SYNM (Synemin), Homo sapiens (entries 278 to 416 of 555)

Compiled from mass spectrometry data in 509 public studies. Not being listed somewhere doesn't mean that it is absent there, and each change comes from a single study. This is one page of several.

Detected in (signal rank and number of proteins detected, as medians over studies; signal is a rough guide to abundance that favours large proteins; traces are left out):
* RH36 cells — rank 2800 of 4300 (1 study)
* embryoid bodies — rank 3600 of 7200 (1 study)
* MRC-5 cells — rank 3300 of 5900 (1 study)
* testis — rank 3200 of 5700 (1 study)
* skull bone marrow — rank 2800 of 4300 (1 study)
* head and neck squamous cell carcinoma tumor — rank 4100 of 9200 (1 study)
* NCI-H1975 cells — rank 3800 of 7900 (1 study)
* A549-ACE2 cells (Homo sapiens with Severe acute respiratory syndrome-related coronavirus) — rank 3200 of 5700 (1 study)
* stem cell-derived cardiomyocyte aggregates — rank 2700 of 4000 (1 study)
* BLM cells — rank 3800 of 7700 (1 study)
* cultured cancer cells — rank 4000 of 8300 (1 study)
* K029A cells — rank 3600 of 6600 (1 study)
* bone marrow plasma cells — rank 3400 of 5900 (1 study)
* dermal fibroblasts — rank 3200 of 5000 (3 studies, 2800 to 4000)
* Mast97 cells — rank 4300 of 8700 (1 study)
* liver spheroids — rank 3600 of 5900 (1 study)
* SK-N-BE(2) cells — rank 3500 of 5600 (1 study)
* MAST109 cells — rank 4300 of 8700 (1 study)
* luminal progenitor cells — rank 3600 of 5800 (1 study)
* HEK293 cells — rank 4400 of 8700 (9 studies, middle half 3700 to 4700)
* SK-MEL-239 cells — rank 3200 of 4700 (1 study)
* U-87 MG cells — rank 4100 of 7400 (1 study)
* iPSC-derived myoblasts — rank 3600 of 5700 (1 study)
* iPSC-derived cardiac cells — rank 4000 of 6800 (1 study)
* iPSC-derived dopaminergic neurons — rank 4600 of 8800 (1 study)
* LS180 cells — rank 5100 of 11000 (1 study)
* giant cell tumor of bone cells — rank 4100 of 7000 (1 study)
* metastatic pancreatic ductal adenocarcinoma tumor — rank 4100 of 7000 (1 study)
* PC-3 cells — rank 4500 of 8300 (2 studies, 3300 to 5700)
* induced pluripotent stem cells — rank 4300 of 7300 (3 studies, 3800 to 5400)
* pancreatic cancer cells — rank 4000 of 6300 (3 studies, 84 to 5100)
* LP-1 cells — rank 4500 of 8100 (1 study)
* SK-N-BE(2) cells (Homo sapiens with Human alphaherpesvirus 3) — rank 3800 of 5600 (1 study)
* IMR-90 cells — rank 4500 of 7500 (1 study)
* Huh7 cells — rank 4700 of 7900 (6 studies, 3100 to 5400)
* iPSC-derived neurons — rank 4400 of 6900 (3 studies, 4300 to 4500)
* HAP1 cells — rank 4600 of 7600 (1 study)
* MDA-MB-468 cells — rank 5600 of 11000 (1 study)
* renal proximal tubular epithelial cells (Homo sapiens with BK polyomavirus) — rank 4800 of 7500 (1 study)
* KCNR cells — rank 5200 of 8700 (1 study)
* renal proximal tubular epithelial cells — rank 4900 of 7500 (1 study)
* SUM159PT cells — rank 4900 of 7200 (1 study)
* Huh7 cells (Homo sapiens with Severe acute respiratory syndrome coronavirus 2) — rank 5000 of 7600 (1 study)
* pancreatic islets — rank 4800 of 6900 (1 study)
* SK-MEL-147 cells — rank 5500 of 8000 (1 study)
* T-REx-293 cells — rank 6200 of 8900 (1 study)
* ovarian tumor — rank 6200 of 8900 (1 study)
* embryonic stem cells — rank 6300 of 9000 (1 study)

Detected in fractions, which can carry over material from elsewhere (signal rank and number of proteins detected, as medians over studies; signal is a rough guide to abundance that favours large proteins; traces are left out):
* stomach, ultrafiltrate below 10 kDa — rank 20 of 1700 (1 study)
* hippocampus, RIPA buffer extract — rank 100 of 4200 (1 study)
* hippocampus, lysis buffer extract — rank 140 of 4300 (1 study)
* cerebral cortex, microvessels — rank 240 of 6100 (1 study)
* retina, lysis buffer extract — rank 290 of 4400 (1 study)
* retina, RIPA buffer extract — rank 400 of 4600 (1 study)
* iPSC-derived astrocytes, culture medium — rank 360 of 3100 (1 study)
* aorta, anion exchange early peak — rank 220 of 1200 (1 study)
* skeletal muscle, mitochondria-enriched fraction — rank 240 of 1100 (1 study)
* T47D cells, mitochondria — rank 390 of 2100 (1 study)
* adipocytes, mitochondria — rank 410 of 2000 (1 study)
* MDA-MB-231 cells, mitochondria — rank 480 of 2100 (1 study)
* iPSC-derived astrocytes, extracellular vesicles — rank 660 of 3600 (1 study)
* aorta, whole extract — rank 490 of 2000 (1 study)
* aorta, anion exchange late peak — rank 450 of 1700 (1 study)
* spinal cord, synaptoneurosomes — rank 840 of 5500 (1 study)
* iPSC-derived astrocytes, extracellular vesicles (Homo sapiens with JC polyomavirus) — rank 760 of 3600 (1 study)
* MCF-12F cells, mitochondria — rank 580 of 2100 (1 study)
* fibroblasts, nucleus (Homo sapiens with Murine respirovirus) — rank 1200 of 6600 (1 study)
* H1299 cells, nuclear inclusions — rank 840 of 3300 (1 study)
* fibroblasts, nucleus — rank 1300 of 6600 (1 study)
* angular gyrus, sarkosyl-insoluble fraction — rank 1600 of 7500 (1 study)
* fibroblasts, cytosol — rank 1500 of 6100 (1 study)
* fibroblasts, cytosol (Homo sapiens with Murine respirovirus) — rank 1500 of 5900 (1 study)
* HCT116 cells, nucleus — rank 1300 of 4700 (1 study)
* engineered vascular tissue, ECM-enriched extract (guanidine) — rank 2100 of 7800 (1 study)

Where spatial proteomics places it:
* centrosome — HEK293 cells

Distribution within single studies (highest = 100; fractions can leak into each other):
* central nervous system cancer cell lines 100, skin cancer cell lines 95, soft tissue cancer cell lines 80, autonomic ganglia cancer cell lines 63, down to stomach cancer cell lines 11
* HCC1569 cells 100, BT-549 cells 60, HCC1937 cells 30, HCC70 cells 27, down to LCC2 cells 19
* MDA-MB-157 cells 100, HCC1143 cells 53, HCC38 cells 51, SUM149PT cells 40, down to HCC1419 cells 30
* HCC2157 cells 100, BT-549 cells 23, MDA-MB-231 cells 18, HCC1937 cells 14, down to SUM185PE cells 13
* liver sinusoidal endothelial cells 100, hepatic stellate cells 58
* foreskin fibroblasts 100, embryoid bodies 29, induced pluripotent stem cells 16
* foreskin fibroblasts 100, embryoid bodies 66, embryonic stem cells 44
* KARPAS-45 cells 100, NALL-1 cells 72, COG-LL-394h cells 68, MHH-CALL-3 cells 66, down to Kasumi-10 cells 6
* COR-L24 cells 100, KYSE-270 cells 4
* SK-N-AS cells 100, CAL-33 cells 33, Jurkat cells 25, HEK293T cells 18
* white adipose tissue 100, adipocytes 95, stromal vascular fraction 16
* HLF cells 100, HLE cells 71, Huh7 cells 39, HuH-1 cells 37, down to PLC/PRF/5 cells 2
* LPS141 cells 100, NCI-H2030 cells 48, SK-MEL-2 cells 43, NCI-H1975 cells 13, down to SK-MEL-147 cells 4
* PANC-1 cells 100, MIA PaCa-2 cells 6, SW1990 cells 3, HPAC cells 1, down to AsPC-1 cells 1
* GAMG cells 100, A549 cells 27, HepG2 cells 2, MCF7 cells 1, down to K562 cells 1
* PANC-1 cells 100, PANC-1 and stellate cell co-culture 86
* fractions of HEK293T cells: whole 100, microsomes 44, REEP5-positive ER membrane vesicles 24
* fractions of aorta: anion exchange early peak 100, anion exchange late peak 14, whole extract 12
* fractions of aorta: anion exchange late peak 100, whole extract 94, heparin cation exchange peak 31

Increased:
* c9+FTLD-TDP vs healthy control, in brain tissue from human donors: 1.9x (n=10)
* day 70 vs day 0 of differentiation, in human cerebral organoids derived from stem cells: 1.7x (n=4)
* day 120 vs day 0 of differentiation, in human cerebral organoids derived from stem cells: 2.4x (n=4)
* cortical organoids (IDMA medium) vs undifferentiated iPSCs, in 10-week cortical organoids differentiated from human induced pluripotent stem cells vs human induced pluripotent stem cells (UCLiOO017-A-1 line): quantified only in IDMA organoid (n=3)
* cortical organoids (BrainPhys medium) vs undifferentiated iPSCs, in 10-week cortical organoids differentiated from human induced pluripotent stem cells vs human induced pluripotent stem cells (UCLiOO017-A-1 line): quantified only in BrainPhys organoid (n=3)
* 30 days of differentiation vs undifferentiated stem cells, in human neocortex-derived neuroepithelial stem cell cultures: 2.6x (n=3)
* 60 days of differentiation vs undifferentiated stem cells, in human neocortex-derived neuroepithelial stem cell cultures: 4.5x (n=3)
* 90 days of differentiation vs undifferentiated stem cells, in human neocortex-derived neuroepithelial stem cell cultures: 4.8x (n=3)
* 120 days of differentiation vs undifferentiated stem cells, in human neocortex-derived neuroepithelial stem cell cultures: 8.2x (n=2)
* rosiglitazone vs solvent control, in adipocytes differentiated in culture from stromal vascular fraction cells of human subcutaneous adipose tissue: 3.6x (n=7)
* embryoid body differentiation vs undifferentiated stem cells, in embryoid bodies differentiated from human H9 embryonic stem cells vs human H9 embryonic stem cells: 1.4x (n=3)
* Barrett's esophagus vs normal esophagus, in esophageal biopsies from humans: 1.9x (n=5)
* C9ORF72 frontotemporal dementia vs control, in synaptosomes from postmortem human frontal cortex: 1.7x (n=10)
* YRDC knockdown vs control knockdown, both in high threonine medium, in human GSC456 glioblastoma stem cells: 1.5x (n=4)
* gefitinib-resistant HCC827/GR vs parental HCC827, in human HCC827 lung adenocarcinoma cells: quantified only in GR resistant (n=3)
* COX6B1 knockout vs wild type, in human HEK293 cells: 3x (n=3)
* ATP5F1B knockout vs wild type, in human HEK293 cells: 1.8x (n=3)
* hypoxia (1% O2, 1 week) vs normoxia (21% O2), in human HEK293 wild-type cells: 1.6x (n=3)
* chronic heat stress 39 °C for 4 days vs 37 °C, wild type, in human HEK293T cells: 2.3x (n=3)
* chronic heat stress 39 °C for 1 day vs 37 °C, Hsp90α knockout, in human HEK293T cells: 1.9x (n=3)
* chronic heat stress 39 °C for 4 days vs 37 °C, Hsp90α knockout, in human HEK293T cells: 3.5x (n=3)
* chronic heat stress 39 °C for 4 days vs 37 °C, Hsp90β knockout, in human HEK293T cells: 2.8x (n=3)
* HCMV infection (48 h) vs mock, in wild-type cells, in human HFF-1 foreskin fibroblasts: 2.8x (n=4)
* HCMV infection (72 h) vs mock, in wild-type cells, in human HFF-1 foreskin fibroblasts: 3x (n=4)
* HCMV infection (48 h) vs mock, in ZAP knockout cells, in human HFF-1 foreskin fibroblasts: 1.8x (n=4)
* HCMV infection (72 h) vs mock, in ZAP knockout cells, in human HFF-1 foreskin fibroblasts: 1.7x (n=4)
* Ngn2-induced neurons (18 days) vs hiPSCs, in human hiPSC-derived Ngn2-induced neurons vs human hiPSCs: 25x (n=2)
* day 7 of neuronal induction vs undifferentiated iPSCs, in human iPSC-derived cells carrying doxycycline-inducible NGN2, cultured feeder-free: quantified only in Day 7 neurons (n=3)
* day 14 of neuronal induction vs undifferentiated iPSCs, in human iPSC-derived cells carrying doxycycline-inducible NGN2, cultured feeder-free: quantified only in Day 14 neurons (n=3)
* pro-fibrotic conditions (no bFGF, higher seeding density) vs control (bFGF), in decellularized extracellular matrix deposited by iPSC-derived cardiac fibroblasts: 6.1x (n=3)
* day 60 vs day 5 of maturation, wild type, in human iPSC-derived cardiomyocytes: 24x (n=3)
* day 7 of neuronal differentiation vs undifferentiated iPSCs, in human KOLF2.1J iPSCs differentiated into neurons in culture: 160x (n=5)
* day 10 of neuronal differentiation vs undifferentiated iPSCs, in human KOLF2.1J iPSCs differentiated into neurons in culture: 300x (n=5)
* day 14 of neuronal differentiation vs undifferentiated iPSCs, in human KOLF2.1J iPSCs differentiated into neurons in culture: 450x (n=5)
* day 21 of neuronal differentiation vs undifferentiated iPSCs, in human KOLF2.1J iPSCs differentiated into neurons in culture: 420x (n=5)
* day 28 of neuronal differentiation vs undifferentiated iPSCs, in human KOLF2.1J iPSCs differentiated into neurons in culture: 440x (n=5)
* day 4 of differentiation vs day 0 iPSCs, in human Ff-I01 iPSCs differentiated into hepatocyte-like cells in 2D culture: 9.1x (n=2)
* day 7 of differentiation vs day 0 iPSCs, in human Ff-I01 iPSCs differentiated into hepatocyte-like cells in 2D culture: 5.2x (n=3)
* day 9 of differentiation vs day 0 iPSCs, in human Ff-I01 iPSCs differentiated into hepatocyte-like cells in 2D culture: 1.7x (n=3)
* day 13 of differentiation vs day 0 iPSCs, in human Ff-I01 iPSCs differentiated into hepatocyte-like cells in 2D culture: 1.7x (n=3)
* chronic BRAF-inhibitor resistant vs parental, both DMSO-treated, in human K029A melanoma cells: 1.8x (n=3)
* differentiation day 1 (24 h) vs proliferating myoblasts (day -1), in immortalized human KM155C25 skeletal muscle satellite cells: 1.3x (n=3)
* NEDD4 siRNA knockdown vs control siRNA, in human MDA-MB-231 breast cancer cells: 1.4x (n=3)
* PMA vs untreated, in human MO3.13 oligodendroglial cell line: 2.9x (n=3)
* IGF1 supplementation vs none, day 10 of differentiation, in primary human myotubes differentiated in culture from skeletal muscle myoblasts in serum-free medium: 2x (n=4)